Title: MRPL22 (Large ribosomal subunit protein uL22m), Sus scrofa

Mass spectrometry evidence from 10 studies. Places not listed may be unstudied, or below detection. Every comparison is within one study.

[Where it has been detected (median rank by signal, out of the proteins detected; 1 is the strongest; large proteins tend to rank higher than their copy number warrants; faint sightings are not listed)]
  anterior pituitary cells; rank 1100 of 6400 (1 study)
  heart left ventricle; rank 1700 of 3500 (1 study)
  granulosa cells; rank 1800 of 3100 (1 study)
  pancreatic ductal organoids; rank 3200 of 8300 (1 study)
  caudate nucleus; rank 2600 of 5100 (1 study)
  duodenum; rank 2300 of 3500 (1 study)
  liver; rank 3200 of 5600 (1 study)
  pituitary gland; rank 3400 of 6400 (1 study)
  pancreas; rank 3700 of 6900 (1 study)
  longissimus dorsi muscle; rank 3400 of 5100 (1 study)

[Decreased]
  6 months vs 0 months old, small-body Lijiang pigs, in longissimus dorsi muscle of small-body Lijiang pigs: 2.3x (n=3)